== 60S ribosomal protein L22-2 (LOC100305544), Glycine max [C6SVK2] ==

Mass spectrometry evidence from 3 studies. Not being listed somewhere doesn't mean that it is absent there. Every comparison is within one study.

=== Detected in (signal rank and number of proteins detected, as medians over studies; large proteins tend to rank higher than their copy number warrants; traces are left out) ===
• radicle	#230 of 3100 (1 study)
• root	#380 of 5500 (1 study)
• alternative protein food	#390 of 4300 (1 study)